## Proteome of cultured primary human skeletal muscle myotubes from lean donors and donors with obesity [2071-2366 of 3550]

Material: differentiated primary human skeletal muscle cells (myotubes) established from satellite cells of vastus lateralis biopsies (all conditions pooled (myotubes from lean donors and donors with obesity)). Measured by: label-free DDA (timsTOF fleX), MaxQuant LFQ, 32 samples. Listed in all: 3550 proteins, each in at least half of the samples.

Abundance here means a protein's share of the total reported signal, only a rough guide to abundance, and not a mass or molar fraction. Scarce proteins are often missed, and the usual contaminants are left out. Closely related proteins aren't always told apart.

| gene name | description | abundance (ppm) | seen in |
| --- | --- | --- | --- |
| PBLD | Phenazine biosynthesis-like domain-containing protein | 66 | 32/32 |
| MEAK7 | MTOR-associated protein MEAK7 | 66 | 32/32 |
| TOMM34 | Mitochondrial import receptor subunit TOM34 | 66 | 32/32 |
| ZW10 | Centromere/kinetochore protein zw10 homolog | 66 | 32/32 |
| TNNT2 | Troponin T, cardiac muscle | 66 | 30/32 |
| UBA2 | SUMO-activating enzyme subunit 2 | 66 | 32/32 |
| ACSF3 | Malonate--CoA ligase ACSF3, mitochondrial | 66 | 32/32 |
| WASH3P/WASH2P/WASHC1/… | Putative WAS protein family homolog 3 | 66 | 32/32 |
| MGAT1 | Alpha-1,3-mannosyl-glycoprotein 2-beta-N-acetylglucosaminyltransferase | 66 | 32/32 |
| SAMHD1 | Deoxynucleoside triphosphate triphosphohydrolase SAMHD1 | 66 | 32/32 |
| SNX17 | Sorting nexin-17 | 66 | 32/32 |
| SUMF2 | Inactive C-alpha-formylglycine-generating enzyme 2 | 66 | 32/32 |
| CNOT1 | CCR4-NOT transcription complex subunit 1 | 66 | 32/32 |
| FKBP7 | Peptidyl-prolyl cis-trans isomerase FKBP7 | 66 | 30/32 |
| KPNA2 | Importin subunit alpha-1 | 66 | 32/32 |
| COX7A2L | Cytochrome c oxidase subunit 7A2-like, mitochondrial | 66 | 30/32 |
| DHRS3 | Short-chain dehydrogenase/reductase 3 | 65 | 32/32 |
| ADAR | Double-stranded RNA-specific adenosine deaminase | 65 | 32/32 |
| RBPMS | RNA-binding protein with multiple splicing | 65 | 32/32 |
| LZTFL1 | Leucine zipper transcription factor-like protein 1 | 65 | 32/32 |
| PSPC1 | Paraspeckle component 1 | 65 | 32/32 |
| TGM2 | Protein-glutamine gamma-glutamyltransferase 2 | 65 | 32/32 |
| NDUFS6 | NADH dehydrogenase [ubiquinone] iron-sulfur protein 6, mitochondrial | 65 | 32/32 |
| FRMD8 | FERM domain-containing protein 8 | 65 | 32/32 |
| TUBG2/TUBG1 | Tubulin gamma-2 chain | 65 | 32/32 |
| AKT1S1 | Proline-rich AKT1 substrate 1 | 65 | 32/32 |
| ACAD9 | Complex I assembly factor ACAD9, mitochondrial | 65 | 32/32 |
| SEC24A | Protein transport protein Sec24A | 65 | 32/32 |
| TIMM50 | Mitochondrial import inner membrane translocase subunit TIM50 | 65 | 32/32 |
| ATP6AP1 | V-type proton ATPase subunit S1 | 65 | 32/32 |
| UMPS | Uridine 5'-monophosphate synthase | 65 | 32/32 |
| BCS1L | Mitochondrial chaperone BCS1 | 65 | 32/32 |
| WTAP | Pre-mRNA-splicing regulator WTAP | 65 | 18/32 |
| PHLDB1 | Pleckstrin homology-like domain family B member 1 | 64 | 32/32 |
| SAE1 | SUMO-activating enzyme subunit 1 | 64 | 32/32 |
| SLC7A5 | Large neutral amino acids transporter small subunit 1 | 64 | 31/32 |
| BRK1 | Protein BRICK1 | 64 | 32/32 |
| GRPEL1 | GrpE protein homolog 1, mitochondrial | 64 | 32/32 |
| POLR1C | DNA-directed RNA polymerases I and III subunit RPAC1 | 64 | 32/32 |
| PUS1 | Pseudouridylate synthase 1 homolog | 64 | 25/32 |
| MAP4K4 | Mitogen-activated protein kinase kinase kinase kinase 4 | 64 | 32/32 |
| ACTN2 | Alpha-actinin-2 | 64 | 31/32 |
| USP15 | Ubiquitin carboxyl-terminal hydrolase 15 | 64 | 32/32 |
| ARHGEF1 | Rho guanine nucleotide exchange factor 1 | 64 | 32/32 |
| PURB | Transcriptional regulator protein Pur-beta | 64 | 32/32 |
| VAC14 | Protein VAC14 homolog | 64 | 32/32 |
| RABEP1 | Rab GTPase-binding effector protein 1 | 64 | 32/32 |
| BTF3 | Transcription factor BTF3 | 64 | 32/32 |
| STT3B | Dolichyl-diphosphooligosaccharide--protein glycosyltransferase subunit STT3B | 64 | 32/32 |
| RPF2 | Ribosome production factor 2 homolog | 64 | 32/32 |
| MT-CO3 | Cytochrome c oxidase subunit 3 | 64 | 31/32 |
| BCAT1 | Branched-chain-amino-acid aminotransferase, cytosolic | 64 | 32/32 |
| NIPSNAP2 | Protein NipSnap homolog 2 | 64 | 32/32 |
| EPB41L1 | Band 4.1-like protein 1 | 63 | 32/32 |
| BRCC3 | Lys-63-specific deubiquitinase BRCC36 | 63 | 32/32 |
| GSTZ1 | Maleylacetoacetate isomerase | 63 | 32/32 |
| VPS4A | Vacuolar protein sorting-associated protein 4A | 63 | 32/32 |
| UACA | Uveal autoantigen with coiled-coil domains and ankyrin repeats | 63 | 32/32 |
| GMPPA | Mannose-1-phosphate guanylyltransferase regulatory subunit alpha | 63 | 32/32 |
| CAV2 | Caveolin-2 | 63 | 32/32 |
| PGP | Glycerol-3-phosphate phosphatase | 63 | 32/32 |
| ACAD8 | Isobutyryl-CoA dehydrogenase, mitochondrial | 63 | 32/32 |
| PEX14 | Peroxisomal membrane protein PEX14 | 63 | 32/32 |
| MYO18A | Unconventional myosin-XVIIIa | 63 | 32/32 |
| WASHC4 | WASH complex subunit 4 | 63 | 32/32 |
| SLC4A7 | Sodium bicarbonate cotransporter 3 | 63 | 32/32 |
| TOR1AIP2 | Torsin-1A-interacting protein 2 | 63 | 32/32 |
| SET/SETSIP | Protein SET | 63 | 32/32 |
| ERCC6 | DNA excision repair protein ERCC-6 | 63 | 24/32 |
| NADSYN1 | Glutamine-dependent NAD(+) synthetase | 63 | 27/32 |
| AKT1 | RAC-alpha serine/threonine-protein kinase | 63 | 32/32 |
| ATP13A1 | Endoplasmic reticulum transmembrane helix translocase | 63 | 32/32 |
| MYG1 | MYG1 exonuclease | 63 | 32/32 |
| WDR82 | WD repeat-containing protein 82 | 63 | 32/32 |
| PHF5A | PHD finger-like domain-containing protein 5A | 63 | 32/32 |
| NPEPL1 | Probable aminopeptidase NPEPL1 | 63 | 32/32 |
| NIPSNAP1 | Protein NipSnap homolog 1 | 63 | 32/32 |
| EFL1 | Elongation factor-like GTPase 1 | 62 | 32/32 |
| ISG15 | Ubiquitin-like protein ISG15 | 62 | 32/32 |
| TIAL1 | Nucleolysin TIAR | 62 | 32/32 |
| RANBP2 | E3 SUMO-protein ligase RanBP2 | 62 | 32/32 |
| ACY1 | Aminoacylase-1 | 62 | 32/32 |
| EXOC8 | Exocyst complex component 8 | 62 | 32/32 |
| SAFB | Scaffold attachment factor B1 | 62 | 32/32 |
| H1-10 | Histone H1.10 | 62 | 32/32 |
| UBE4A | Ubiquitin conjugation factor E4 A | 62 | 32/32 |
| TNNI1 | Troponin I, slow skeletal muscle | 62 | 22/32 |
| TBCC | Tubulin-specific chaperone C | 62 | 32/32 |
| BPGM | Bisphosphoglycerate mutase | 62 | 32/32 |
| MMAA | Methylmalonic aciduria type A protein, mitochondrial | 62 | 32/32 |
| SERPINB6 | Serpin B6 | 62 | 31/32 |
| JPT1 | Jupiter microtubule associated homolog 1 | 62 | 28/32 |
| EDF1 | Endothelial differentiation-related factor 1 | 62 | 32/32 |
| COPS5 | COP9 signalosome complex subunit 5 | 62 | 32/32 |
| NOC2L | Nucleolar complex protein 2 homolog | 62 | 32/32 |
| SEH1L | Nucleoporin SEH1 | 61 | 32/32 |
| STK39 | STE20/SPS1-related proline-alanine-rich protein kinase | 61 | 32/32 |
| HIBCH | 3-hydroxyisobutyryl-CoA hydrolase, mitochondrial | 61 | 32/32 |
| UBE2L6 | Ubiquitin/ISG15-conjugating enzyme E2 L6 | 61 | 32/32 |
| CAP2 | Adenylyl cyclase-associated protein 2 | 61 | 25/32 |
| ABCB6 | ATP-binding cassette sub-family B member 6 | 61 | 31/32 |
| NBAS | NBAS subunit of NRZ tethering complex | 61 | 32/32 |
| DHRS4 | Dehydrogenase/reductase SDR family member 4 | 61 | 32/32 |
| CIAO1 | Probable cytosolic iron-sulfur protein assembly protein CIAO1 | 61 | 31/32 |
| ACTR10 | Actin-related protein 10 | 61 | 32/32 |
| OSGEP | tRNA N6-adenosine threonylcarbamoyltransferase | 61 | 32/32 |
| PFAS | Phosphoribosylformylglycinamidine synthase | 61 | 32/32 |
| CERT1 | Ceramide transfer protein | 61 | 27/32 |
| OGA | Protein O-GlcNAcase | 61 | 32/32 |
| CAB39 | Calcium-binding protein 39 | 61 | 32/32 |
| UROD | Uroporphyrinogen decarboxylase | 61 | 32/32 |
| NAA15 | N-alpha-acetyltransferase 15, NatA auxiliary subunit | 61 | 32/32 |
| SLC12A9 | Solute carrier family 12 member 9 | 61 | 32/32 |
| TRIP6 | Thyroid receptor-interacting protein 6 | 61 | 32/32 |
| NADK2 | NAD kinase 2, mitochondrial | 61 | 32/32 |
| RBM3 | RNA-binding protein 3 | 61 | 32/32 |
| ELOVL1 | Very long chain fatty acid elongase 1 | 61 | 32/32 |
| DNAJA1 | DnaJ homolog subfamily A member 1 | 61 | 32/32 |
| LPAR1 | Lysophosphatidic acid receptor 1 | 61 | 32/32 |
| LSM6 | U6 snRNA-associated Sm-like protein LSm6 | 60 | 29/32 |
| SLC39A14 | Metal cation symporter ZIP14 | 60 | 32/32 |
| TP53BP1 | TP53-binding protein 1 | 60 | 32/32 |
| RBM12 | RNA-binding protein 12 | 60 | 32/32 |
| ANKRD17 | Ankyrin repeat domain-containing protein 17 | 60 | 31/32 |
| STUB1 | E3 ubiquitin-protein ligase CHIP | 60 | 32/32 |
| PPFIBP1 | Liprin-beta-1 | 60 | 32/32 |
| VPS28 | Vacuolar protein sorting-associated protein 28 homolog | 60 | 32/32 |
| IDH3G | Isocitrate dehydrogenase [NAD] subunit gamma, mitochondrial | 60 | 32/32 |
| COG1 | Conserved oligomeric Golgi complex subunit 1 | 60 | 30/32 |
| STRN | Striatin | 60 | 32/32 |
| ACSF2 | Medium-chain acyl-CoA ligase ACSF2, mitochondrial | 60 | 32/32 |
| NDUFA6 | NADH dehydrogenase [ubiquinone] 1 alpha subcomplex subunit 6 | 60 | 32/32 |
| GEMIN5 | Gem-associated protein 5 | 60 | 32/32 |
| NUP214 | Nuclear pore complex protein Nup214 | 60 | 32/32 |
| TMX4 | Thioredoxin-related transmembrane protein 4 | 60 | 32/32 |
| RAC2 | Ras-related C3 botulinum toxin substrate 2 | 60 | 31/32 |
| GLT8D1 | Glycosyltransferase 8 domain-containing protein 1 | 60 | 32/32 |
| PPP2R5D | Serine/threonine-protein phosphatase 2A 56 kDa regulatory subunit delta isoform | 60 | 32/32 |
| STEAP3 | Metalloreductase STEAP3 | 60 | 32/32 |
| TMEM192 | Transmembrane protein 192 | 60 | 32/32 |
| IVD | Isovaleryl-CoA dehydrogenase, mitochondrial | 60 | 32/32 |
| SMC3 | Structural maintenance of chromosomes protein 3 | 59 | 31/32 |
| TRNT1 | CCA tRNA nucleotidyltransferase 1, mitochondrial | 59 | 32/32 |
| ANO10 | Anoctamin-10 | 59 | 32/32 |
| NTPCR | Cancer-related nucleoside-triphosphatase | 59 | 32/32 |
| ARMC10 | Armadillo repeat-containing protein 10 | 59 | 32/32 |
| NCDN | Neurochondrin | 59 | 32/32 |
| MMP2 | 72 kDa type IV collagenase | 59 | 32/32 |
| MYO1D | Unconventional myosin-Id | 59 | 31/32 |
| CUL5 | Cullin-5 | 59 | 32/32 |
| PIP4P2 | Type 2 phosphatidylinositol 4,5-bisphosphate 4-phosphatase | 59 | 32/32 |
| PYCR2 | Pyrroline-5-carboxylate reductase 2 | 59 | 32/32 |
| CUL2 | Cullin-2 | 59 | 32/32 |
| DNAJC11 | DnaJ homolog subfamily C member 11 | 59 | 32/32 |
| NPR2 | Atrial natriuretic peptide receptor 2 | 59 | 28/32 |
| CLASP1 | CLIP-associating protein 1 | 59 | 32/32 |
| FTSJ3 | pre-rRNA 2'-O-ribose RNA methyltransferase FTSJ3 | 59 | 32/32 |
| SPG21 | Maspardin | 59 | 32/32 |
| COA4 | Cytochrome c oxidase assembly factor 4 homolog, mitochondrial | 59 | 28/32 |
| ZPR1 | Zinc finger protein ZPR1 | 59 | 32/32 |
| RAB27B | Ras-related protein Rab-27B | 59 | 31/32 |
| LPP | Lipoma-preferred partner | 59 | 32/32 |
| TNFAIP2 | Tumor necrosis factor alpha-induced protein 2 | 58 | 32/32 |
| GPN1 | GPN-loop GTPase 1 | 58 | 24/32 |
| MRPL23 | Large ribosomal subunit protein uL23m | 58 | 31/32 |
| DAP3 | Small ribosomal subunit protein mS29 | 58 | 32/32 |
| GPD1L | Glycerol-3-phosphate dehydrogenase 1-like protein | 58 | 31/32 |
| NUP85 | Nuclear pore complex protein Nup85 | 58 | 32/32 |
| SLC44A2 | Choline transporter-like protein 2 | 58 | 32/32 |
| HTATIP2 | Protein HTATIP2 | 58 | 32/32 |
| PPP6C | Serine/threonine-protein phosphatase 6 catalytic subunit | 58 | 32/32 |
| ACSS2 | Acetyl-coenzyme A synthetase, cytoplasmic | 58 | 32/32 |
| TXN2 | Thioredoxin, mitochondrial | 58 | 32/32 |
| HLA-B | HLA class I histocompatibility antigen, B alpha chain | 58 | 25/32 |
| STAU1 | Double-stranded RNA-binding protein Staufen homolog 1 | 58 | 32/32 |
| WDR44 | WD repeat-containing protein 44 | 58 | 32/32 |
| SMS | Spermine synthase | 58 | 32/32 |
| NDUFS5 | NADH dehydrogenase [ubiquinone] iron-sulfur protein 5 | 58 | 32/32 |
| MOB4 | MOB-like protein phocein | 58 | 32/32 |
| ATG4B | Cysteine protease ATG4B | 58 | 28/32 |
| SRSF9 | Serine/arginine-rich splicing factor 9 | 58 | 32/32 |
| LYPLAL1 | Lysophospholipase-like protein 1 | 58 | 32/32 |
| ASPA | Aspartoacylase | 58 | 31/32 |
| FNTB | Protein farnesyltransferase subunit beta | 58 | 32/32 |
| ACP2 | Lysosomal acid phosphatase | 58 | 32/32 |
| U2SURP | U2 snRNP-associated SURP motif-containing protein | 58 | 24/32 |
| TRIP11 | Thyroid receptor-interacting protein 11 | 58 | 30/32 |
| NSUN2 | RNA cytosine C(5)-methyltransferase NSUN2 | 58 | 32/32 |
| SH2D4A | SH2 domain-containing protein 4A | 58 | 32/32 |
| RAB9A | Ras-related protein Rab-9A | 58 | 32/32 |
| GCC2 | GRIP and coiled-coil domain-containing protein 2 | 57 | 32/32 |
| MPV17 | Mitochondrial inner membrane protein Mpv17 | 57 | 32/32 |
| ALG1 | Chitobiosyldiphosphodolichol beta-mannosyltransferase | 57 | 32/32 |
| HMGCS1 | Hydroxymethylglutaryl-CoA synthase, cytoplasmic | 57 | 24/32 |
| PSMD10 | 26S proteasome non-ATPase regulatory subunit 10 | 57 | 32/32 |
| VASN | Vasorin | 57 | 32/32 |
| YIF1A | Protein YIF1A | 57 | 31/32 |
| OGT | UDP-N-acetylglucosamine--peptide N-acetylglucosaminyltransferase 110 kDa subunit | 57 | 32/32 |
| SLC25A10 | Mitochondrial dicarboxylate carrier | 57 | 31/32 |
| NDUFAF3 | NADH dehydrogenase [ubiquinone] 1 alpha subcomplex assembly factor 3 | 57 | 30/32 |
| MTCH1 | Mitochondrial carrier homolog 1 | 57 | 32/32 |
| GNB4 | Guanine nucleotide-binding protein subunit beta-4 | 57 | 32/32 |
| PLCH1 | 1-phosphatidylinositol 4,5-bisphosphate phosphodiesterase eta-1 | 57 | 25/32 |
| QPRT | Nicotinate-nucleotide pyrophosphorylase [carboxylating] | 57 | 32/32 |
| VPS11 | Vacuolar protein sorting-associated protein 11 homolog | 57 | 31/32 |
| TSFM | Elongation factor Ts, mitochondrial | 57 | 32/32 |
| GOLPH3 | Golgi phosphoprotein 3 | 57 | 32/32 |
| ARHGEF2 | Rho guanine nucleotide exchange factor 2 | 57 | 32/32 |
| PSMB8 | Proteasome subunit beta type-8 | 57 | 32/32 |
| FKBP5 | Peptidyl-prolyl cis-trans isomerase FKBP5 | 56 | 32/32 |
| EIF4B | Eukaryotic translation initiation factor 4B | 56 | 29/32 |
| PTRHD1 | Putative peptidyl-tRNA hydrolase PTRHD1 | 56 | 32/32 |
| FAM98B | Protein FAM98B | 56 | 32/32 |
| CCDC6 | Coiled-coil domain-containing protein 6 | 56 | 32/32 |
| ITPR3 | Inositol 1,4,5-trisphosphate-gated calcium channel ITPR3 | 56 | 32/32 |
| ANK2 | Ankyrin-2 | 56 | 32/32 |
| AIP | AH receptor-interacting protein | 56 | 32/32 |
| HECTD1 | E3 ubiquitin-protein ligase HECTD1 | 56 | 32/32 |
| DUT | Deoxyuridine 5'-triphosphate nucleotidohydrolase, mitochondrial | 56 | 30/32 |
| MFN2 | Mitofusin-2 | 56 | 32/32 |
| HOOK3 | Protein Hook homolog 3 | 56 | 32/32 |
| TPPP3 | Tubulin polymerization-promoting protein family member 3 | 56 | 26/32 |
| STAM2 | Signal transducing adapter molecule 2 | 56 | 31/32 |
| PXDN | Peroxidasin homolog | 56 | 32/32 |
| CRYL1 | Lambda-crystallin homolog | 56 | 32/32 |
| SLC35A4 | SLC35A4 upstream open reading frame protein | 56 | 28/32 |
| RAB11FIP5 | Rab11 family-interacting protein 5 | 56 | 32/32 |
| VPS33B | Vacuolar protein sorting-associated protein 33B | 56 | 32/32 |
| PRKAA1 | 5'-AMP-activated protein kinase catalytic subunit alpha-1 | 56 | 32/32 |
| MICAL1 | [F-actin]-monooxygenase MICAL1 | 56 | 32/32 |
| MLST8 | Target of rapamycin complex subunit LST8 | 56 | 32/32 |
| MRPS9 | Small ribosomal subunit protein uS9m | 56 | 30/32 |
| GMDS | GDP-mannose 4,6 dehydratase | 56 | 32/32 |
| SYNPO2 | Synaptopodin-2 | 55 | 27/32 |
| MFSD1 | Lysosomal dipeptide transporter MFSD1 | 55 | 25/32 |
| STXBP3 | Syntaxin-binding protein 3 | 55 | 32/32 |
| TKFC | Triokinase/FMN cyclase | 55 | 32/32 |
| ASMTL | Probable bifunctional dTTP/UTP pyrophosphatase/methyltransferase protein | 55 | 32/32 |
| TAOK1 | Serine/threonine-protein kinase TAO1 | 55 | 32/32 |
| WDFY1 | WD repeat and FYVE domain-containing protein 1 | 55 | 32/32 |
| TMED4 | Transmembrane emp24 domain-containing protein 4 | 55 | 29/32 |
| SF3B6 | Splicing factor 3B subunit 6 | 55 | 32/32 |
| EMC10 | ER membrane protein complex subunit 10 | 55 | 26/32 |
| OSBPL1A | Oxysterol-binding protein-related protein 1 | 55 | 32/32 |
| FTSJ1 | tRNA (cytidine(32)/guanosine(34)-2'-O)-methyltransferase | 55 | 27/32 |
| PAPSS1 | Bifunctional 3'-phosphoadenosine 5'-phosphosulfate synthase 1 | 55 | 32/32 |
| ERGIC3 | Endoplasmic reticulum-Golgi intermediate compartment protein 3 | 55 | 28/32 |
| ABCA8 | ABC-type organic anion transporter ABCA8 | 55 | 30/32 |
| ATP6AP2 | Renin receptor | 55 | 31/32 |
| VTI1B | Vesicle transport through interaction with t-SNAREs homolog 1B | 55 | 32/32 |
| WASF2 | Actin-binding protein WASF2 | 55 | 32/32 |
| WNK1 | Serine/threonine-protein kinase WNK1 | 55 | 32/32 |
| THOP1 | Thimet oligopeptidase | 55 | 32/32 |
| ITGB3 | Integrin beta-3 | 55 | 32/32 |
| RAP2B | Ras-related protein Rap-2b | 54 | 32/32 |
| PDE12 | 2',5'-phosphodiesterase 12 | 54 | 32/32 |
| TBL1XR1/TBL1X | F-box-like/WD repeat-containing protein TBL1XR1 | 54 | 32/32 |
| COASY | Bifunctional coenzyme A synthase | 54 | 32/32 |
| PWP1 | Periodic tryptophan protein 1 homolog | 54 | 32/32 |
| TRIM47 | E3 ubiquitin-protein ligase TRIM47 | 54 | 31/32 |
| DRG1 | Developmentally-regulated GTP-binding protein 1 | 54 | 32/32 |
| HSPB8 | Heat shock protein beta-8 | 54 | 28/32 |
| TJP1 | Tight junction protein 1 | 54 | 32/32 |
| PCCB | Propionyl-CoA carboxylase beta chain, mitochondrial | 54 | 26/32 |
| WDR77 | Methylosome protein WDR77 | 54 | 32/32 |
| MAPK14 | Mitogen-activated protein kinase 14 | 54 | 32/32 |
| SH3BP4 | SH3 domain-binding protein 4 | 54 | 31/32 |
| RPA1 | Replication protein A 70 kDa DNA-binding subunit | 54 | 32/32 |
| GNL3 | Guanine nucleotide-binding protein-like 3 | 54 | 32/32 |
| SH3D19 | SH3 domain-containing protein 19 | 54 | 32/32 |
| PRPSAP1 | Phosphoribosyl pyrophosphate synthase-associated protein 1 | 54 | 32/32 |
| MRPL37 | Large ribosomal subunit protein mL37 | 54 | 32/32 |
| SCO1 | Protein SCO1 homolog, mitochondrial | 54 | 23/32 |
| NOC3L | Nucleolar complex protein 3 homolog | 54 | 31/32 |
| APOO | MICOS complex subunit MIC26 | 54 | 28/32 |
| THRAP3 | Thyroid hormone receptor-associated protein 3 | 53 | 32/32 |
| M6PR | Cation-dependent mannose-6-phosphate receptor | 53 | 30/32 |
| SPATS2L | SPATS2-like protein | 53 | 32/32 |
| PIP5K1A | Phosphatidylinositol 4-phosphate 5-kinase type-1 alpha | 53 | 31/32 |
| PIEZO1 | Piezo-type mechanosensitive ion channel component 1 | 53 | 32/32 |
| RAB34 | Ras-related protein Rab-34 | 53 | 32/32 |
| ABRAXAS2 | BRISC complex subunit Abraxas 2 | 53 | 31/32 |
| GOPC | Golgi-associated PDZ and coiled-coil motif-containing protein | 53 | 32/32 |
| MT-ATP8 | ATP synthase F(0) complex subunit 8 | 53 | 24/32 |
| PALS2 | Protein PALS2 | 53 | 31/32 |
| TBCD | Tubulin-specific chaperone D | 53 | 32/32 |
| PIGU | GPI-anchor transamidase component PIGU | 53 | 32/32 |
| ANKRD13A | Ankyrin repeat domain-containing protein 13A | 53 | 32/32 |
| DNAAF5 | Dynein axonemal assembly factor 5 | 53 | 32/32 |
| NUP35 | Nucleoporin NUP35 | 53 | 31/32 |
| HOMER3 | Homer protein homolog 3 | 53 | 26/32 |
| GFM1 | Elongation factor G, mitochondrial | 53 | 31/32 |
| TMED2 | Transmembrane emp24 domain-containing protein 2 | 53 | 32/32 |
| FNTA | Protein farnesyltransferase/geranylgeranyltransferase type-1 subunit alpha | 52 | 32/32 |
| GOLGA3 | Golgin subfamily A member 3 | 52 | 32/32 |
| AGFG1 | Arf-GAP domain and FG repeat-containing protein 1 | 52 | 32/32 |